prpC – Citrate synthase, Pseudomonas aeruginosa

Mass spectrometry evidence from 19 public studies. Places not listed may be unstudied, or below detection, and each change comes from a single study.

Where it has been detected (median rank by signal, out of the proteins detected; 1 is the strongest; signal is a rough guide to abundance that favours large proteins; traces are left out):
cultured cells; no. 220 of 2800 (15 studies, middle half 140 to 360)
cultured cells (Pseudomonas aeruginosa with Pseudomonas phage WCHPA-P1); no. 340 of 3400 (1 study)
cultured cells (Pseudomonas aeruginosa with Pseudomonas phage phiKZ); no. 390 of 3000 (2 studies, 310 to 480)
pellicle biofilm; no. 640 of 1800 (1 study)
intracellular in epithelial cells (Pseudomonas aeruginosa with Homo sapiens); no. 1500 of 4200 (1 study)

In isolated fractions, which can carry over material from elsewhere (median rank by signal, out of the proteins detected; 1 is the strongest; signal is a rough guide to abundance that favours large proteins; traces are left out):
cultured cells, cell surface; no. 250 of 930 (1 study)
cultured cells, soluble fraction; no. 510 of 2200 (1 study)

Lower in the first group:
Pseudomonas aeruginosa clinical isolate LESB58 grown in cation-adjusted Mueller-Hinton broth; carbenicillin (4 h) vs untreated 4 h control: 2.3x (n=4)
Pseudomonas aeruginosa cultured in LB medium to early stationary phase; oxaborole-resistant mutant 10 vs wild type: 1.5x (n=4)
Pseudomonas aeruginosa cultured in LB medium to early stationary phase; oxaborole-resistant mutant 11 vs wild type: 1.6x (n=4)
Pseudomonas aeruginosa UCBPP-PA14 cells in MOPS minimal medium; nutrient-replete growth vs 48 h nitrogen starvation: 2.1x (n=4)